Title: Equus caballus Superoxide dismutase (SOD2) [A0A9L0S7T2]

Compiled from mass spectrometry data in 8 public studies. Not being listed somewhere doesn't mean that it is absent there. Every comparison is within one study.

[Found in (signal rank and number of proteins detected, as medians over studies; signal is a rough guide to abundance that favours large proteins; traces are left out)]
- left atrium — #51 of 3100 (3 studies, 36 to 150)
- left ventricle — #72 of 3600 (2 studies, 29 to 110)
- deep digital flexor tendon — #77 of 3900 (1 study)
- superficial digital flexor tendon — #85 of 4600 (1 study)
- right atrium — #110 of 3900 (2 studies, 35 to 190)
- common digital extensor tendon — #160 of 3800 (1 study)
- right ventricle — #180 of 4600 (1 study)
- articular cartilage — #180 of 3000 (1 study)
- myofibroblasts — #340 of 3200 (1 study)
- gluteal muscle — #170 of 310 (1 study)
- endometrium — #1100 of 2000 (1 study)

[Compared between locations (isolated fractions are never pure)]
- Equus caballus | deep digital flexor tendon vs common digital extensor tendon | 2× higher (n=19)
- Equus caballus | superficial digital flexor tendon vs common digital extensor tendon | 2× higher (n=19)